# Mus musculus Htra2 – Serine protease HTRA2, mitochondrial [Q9JIY5] (entries 1 to 172 of 345)

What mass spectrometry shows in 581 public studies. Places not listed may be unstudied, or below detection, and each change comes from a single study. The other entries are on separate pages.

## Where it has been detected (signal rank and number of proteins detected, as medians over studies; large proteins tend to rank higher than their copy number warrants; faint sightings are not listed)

mini-oocytes	#290 of 6000 (1 study)
hepatoma cells	#530 of 8600 (1 study)
sperm	#510 of 4200 (3 studies, 500 to 650)
adipose tissue	#750 of 6500 (1 study)
Y1 cells	#650 of 3400 (1 study)
cancer-associated fibroblasts	#840 of 5500 (1 study)
cardiac outflow tract	#970 of 6200 (1 study)
IMG microglial cells	#1100 of 7700 (2 studies)
full-grown oocytes	#710 of 3200 (2 studies, 130 to 1300)
lung adenocarcinoma cells	#990 of 5500 (1 study)
morula	#660 of 2400 (4 studies, 550 to 1300)
cardiomyocytes	#840 of 3900 (2 studies, 480 to 1200)
immortalized macrophages	#1000 of 4900 (1 study)
right ventricle	#980 of 4800 (4 studies, 600 to 1100)
LM3 cells	#1100 of 5800 (1 study)
left ventricle	#1000 of 4700 (6 studies, 610 to 1300)
Neuro-2a cells	#880 of 3500 (3 studies, 560 to 1700)
bone marrow	#1200 of 6200 (3 studies, 1200 to 1700)
hematopoietic stem cells	#1200 of 5100 (2 studies, 850 to 1500)
osteoclasts	#970 of 3400 (1 study)
late 2-cell embryo	#1200 of 5200 (2 studies, 1000 to 1400)
germinal vesicle oocytes	#1000 of 3800 (2 studies, 860 to 1200)
gonadal adipose tissue	#1300 of 6400 (1 study)
intestinal crypts	#1100 of 4100 (1 study)
MII oocytes	#1200 of 5200 (3 studies, 1200 to 1600)
peritoneal macrophages	#1400 of 6800 (1 study)
MIN6 cells	#1600 of 8300 (1 study)
skeletal muscle fibers	#760 of 1800 (1 study)
lineage-negative bone marrow cells	#1100 of 4000 (1 study)
subcutaneous white adipose tissue	#1400 of 6100 (3 studies, 1200 to 2200)
Renca cells	#560 of 920 (1 study)
oocytes	#1100 of 3600 (3 studies, 790 to 1100)
late 1-cell embryo	#1400 of 5200 (2 studies, 1100 to 1600)
soleus muscle	#1300 of 4600 (4 studies, 1100 to 1600)
BV-2 cells	#1500 of 6000 (5 studies, 1400 to 1900)
pancreas	#1300 of 4800 (4 studies, 650 to 1600)
metaphase II oocytes	#780 of 1600 (1 study)
brown adipose tissue	#1200 of 3800 (12 studies, middle half 940 to 1500)
heart	#1200 of 3700 (32 studies, middle half 960 to 1400)
large intestine	#1700 of 7300 (1 study)
pancreatic epithelial cells	#1400 of 5400 (1 study)
astrocytes	#1600 of 6800 (2 studies, 1000 to 2200)
C2C12 myotubes	#1200 of 3700 (4 studies, 600 to 1600)
hepatocytes	#1400 of 4900 (4 studies, 960 to 4800)
marginal zone B cells	#1400 of 4900 (1 study)
2-cell embryo	#880 of 1800 (2 studies, 660 to 1100)
splenic marginal zone B cells	#1400 of 4900 (1 study)
left atrium	#1500 of 5300 (2 studies)
primary myoblasts	#1300 of 4100 (1 study)
immortalized bone marrow-derived macrophages	#1400 of 4400 (5 studies, 1000 to 2400)
bone marrow neutrophils	#1300 of 4100 (2 studies, 1100 to 1600)
C2C12 cells	#1800 of 7200 (1 study)
right atrium	#1600 of 5500 (2 studies, 1500 to 1600)
MEF cells	#1500 of 5100 (1 study)
blood progenitor cells	#1900 of 8300 (1 study)
8-cell embryo	#930 of 1900 (4 studies, 560 to 1400)
blastocyst	#1400 of 4300 (4 studies, 900 to 1500)
4-cell embryo	#890 of 1700 (4 studies, 550 to 1300)
AML cells	#1600 of 5600 (1 study)
microglia	#1600 of 5600 (10 studies, middle half 1400 to 2000)
pancreatic cancer cells	#1800 of 7100 (1 study)
neuroblastoma tumor	#2000 of 8200 (2 studies, 1800 to 2200)
tendon	#1200 of 3000 (2 studies, 260 to 2100)
gonadal white adipocytes	#1900 of 7600 (1 study)
Hepa 1-6 cells	#1700 of 6100 (2 studies, 1300 to 2200)
kidney tubules	#1800 of 6100 (2 studies, 1600 to 1900)
stomach	#2000 of 7700 (3 studies, 1800 to 3600)
activated B cells	#2000 of 7800 (2 studies, 2000 to 2100)
splenic red pulp macrophages	#1900 of 6400 (1 study)
sciatic nerve	#1900 of 6700 (4 studies, 1800 to 2600)
glomeruli	#2300 of 9700 (1 study)
oocytes and preimplantation embryos	#1200 of 2600 (1 study)
intestinal epithelial cells	#2000 of 7300 (1 study)
macrophages	#1800 of 5500 (2 studies, 1700 to 1800)
heart infarct border zone	#1300 of 2900 (1 study)
J774A.1 cells	#1800 of 5900 (1 study)
1-cell embryo	#1100 of 2000 (2 studies, 700 to 1400)
gastrocnemius muscle	#1400 of 3400 (5 studies, 890 to 1600)
heart left ventricle	#1600 of 4200 (5 studies, 770 to 2000)
podocytes	#1800 of 5500 (2 studies, 1500 to 2000)
spleen	#1900 of 6300 (12 studies, middle half 1500 to 2500)
retina	#1600 of 4500 (11 studies, middle half 1400 to 2300)
colon epithelium (Mus musculus with Citrobacter rodentium)	#1900 of 6300 (1 study)
Hoxb8-derived macrophages	#1800 of 5100 (2 studies, 1700 to 1800)
KP-1 cells	#1500 of 3600 (1 study)
skeletal muscle	#1500 of 3800 (9 studies, middle half 1300 to 1900)
MH22a cells	#2000 of 6300 (1 study)
hematopoietic progenitor cells	#2100 of 6600 (1 study)
cultured microglia	#2100 of 7000 (1 study)
hypothalamus	#2000 of 6300 (5 studies, 1800 to 2500)
AML12 cells	#1600 of 4100 (3 studies, 1600 to 2300)
fibroblasts	#2000 of 6400 (2 studies, 2000 to 2100)
dorsal root ganglion	#2400 of 8800 (2 studies)
small intestine epithelium	#1700 of 4200 (2 studies)
spleen B cells	#2000 of 5900 (2 studies, 2000 to 2100)
femur	#2100 of 6200 (1 study)
B cells	#2100 of 6000 (3 studies, 1900 to 4300)
muscle satellite cells	#1400 of 2700 (1 study)
LLC cells	#2000 of 5500 (1 study)
reprogrammed hepatocytes	#1700 of 3800 (1 study)
quadriceps muscle	#1700 of 4000 (3 studies, 1400 to 2600)
B16-F10 cells	#2400 of 7400 (1 study)
jejunum	#2000 of 5400 (3 studies, 1500 to 2300)
C2C12 myoblasts	#1100 of 1700 (1 study)
nucleus accumbens	#2000 of 5400 (1 study)
pelvis	#2200 of 6100 (1 study)
BMA3.1A7 cells	#2100 of 5500 (1 study)
GT1-7 cells	#1700 of 3700 (1 study)
ovary	#2300 of 6900 (2 studies, 2200 to 2400)
round spermatids	#2200 of 6100 (2 studies, 2100 to 2200)
Hoxb8 progenitor cells	#1900 of 4800 (1 study)
kidney	#2100 of 5200 (21 studies, middle half 1500 to 2400)
muscle	#1700 of 3500 (2 studies, 1500 to 1900)
liver	#2100 of 5200 (70 studies, middle half 1700 to 2300)
kidney glomerulus	#2700 of 8800 (1 study)
bone marrow-derived macrophages	#1900 of 4300 (12 studies, middle half 1700 to 2200)
muscle stem cells	#2200 of 5900 (2 studies, 1400 to 3000)
B16 cells	#2200 of 5600 (1 study)
embryonic fibroblasts	#2200 of 5900 (22 studies, middle half 2000 to 2500)
glomerulus	#1900 of 4200 (3 studies, 1200 to 2300)
triceps brachii muscle	#1300 of 2000 (1 study)
brain	#2200 of 5800 (30 studies, middle half 1900 to 2800)
naive CD4+ T cells	#1900 of 4200 (2 studies, 1500 to 2300)
thoracic aorta	#2600 of 7900 (1 study)
RAW264.7 cells	#2100 of 5100 (4 studies, 710 to 3400)
midbrain	#2100 of 5100 (1 study)
forearm bone	#2400 of 6400 (1 study)
bone marrow-derived dendritic cells (Mus musculus with Murine coronavirus)	#1500 of 2600 (1 study)
cortical cultures (Mus musculus with Human alphaherpesvirus 1)	#1900 of 4100 (1 study)
mIMCD-3 cells	#2100 of 5100 (2 studies)
bEnd.3 cells	#2200 of 5300 (2 studies, 2000 to 2300)
peritoneal exudate cells	#2000 of 4700 (1 study)
Pfa1 embryonic fibroblasts	#1300 of 1900 (1 study)
calvarial osteoblasts	#2100 of 4800 (1 study)
brain endothelial cells	#2200 of 5500 (3 studies, 1700 to 2300)
preosteoclasts	#2200 of 5600 (1 study)
kidney medullary cells	#2000 of 4200 (1 study)
bone marrow monocytes	#1900 of 4100 (1 study)
cecal submucosal edema	#1400 of 2100 (1 study)
spinal cord stem cell cultures	#2100 of 4900 (1 study)
pericytes	#2200 of 5000 (1 study)
liver sinusoidal endothelial cells	#2500 of 6500 (1 study)
Pfa1 cells	#1900 of 4100 (1 study)
thalamus	#2900 of 8800 (1 study)
thymus	#2700 of 7800 (3 studies, 2500 to 3500)
embryonic cerebral cortex	#2400 of 6200 (2 studies, 2200 to 2600)
Ba/F3 cells	#2200 of 5300 (2 studies, 1900 to 2600)
ML-1 cells	#2600 of 7000 (1 study)
reticulocytes	#1400 of 2000 (1 study)
neural retina	#2500 of 6200 (2 studies, 2300 to 2600)
bone marrow-derived dendritic cells	#1700 of 2900 (2 studies, 1200 to 2100)
KPK cells	#1900 of 3700 (1 study)
small cell lung cancer cells	#2400 of 5700 (1 study)
primary hepatocytes	#2200 of 4900 (2 studies, 1800 to 2700)
calvaria	#2200 of 4600 (1 study)
proximal colon	#2500 of 5900 (1 study)
bone marrow-derived macrophages (Mus musculus with Mycobacterium avium)	#1500 of 2100 (1 study)
CLU177 cells	#2100 of 4100 (1 study)
Th17 cells	#1800 of 3100 (1 study)
MPC3 cells	#1600 of 2500 (1 study)
CD8+ T cells	#2700 of 6700 (11 studies, middle half 2300 to 3400)
neural stem cells	#2600 of 6500 (2 studies, 2400 to 2800)
natural killer cells	#2200 of 4600 (2 studies, 2100 to 2300)
tibialis anterior muscle	#1800 of 3000 (1 study)
epididymal white adipose tissue	#2400 of 5500 (4 studies, 1800 to 3200)
cortical cultures	#2100 of 4200 (1 study)
subcutaneous adipose tissue	#2600 of 6200 (2 studies, 1700 to 3500)
mesangial cells	#1900 of 3500 (1 study)
lung tumor	#2500 of 5500 (1 study)
lung fibroblasts	#2800 of 7100 (1 study)
lung	#2600 of 6300 (14 studies, middle half 2200 to 3300)
Hoxb8-FL cells	#1700 of 2600 (1 study)